== Serine/threonine-protein kinase PLK3 (PLK3), Homo sapiens [Q9H4B4] ==

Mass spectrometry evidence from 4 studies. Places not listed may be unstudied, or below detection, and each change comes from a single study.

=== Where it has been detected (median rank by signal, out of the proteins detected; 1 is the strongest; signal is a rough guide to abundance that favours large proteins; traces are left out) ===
• HepaRG cells; no. 280 of 1800 (1 study)
• skin; no. 2000 of 3400 (1 study)
• stratum corneum; no. 2000 of 3500 (1 study)

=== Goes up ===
• 8 uM Bortezomib (4 h) vs untreated, proliferative cells [human IMR90 lung fibroblasts]: quantified only in Prolif. + Bortezomib (n=4)
• 8 uM Bortezomib (4 h) vs untreated, senescent cells [human IMR90 lung fibroblasts]: quantified only in Senescent + Bortezomib (n=4)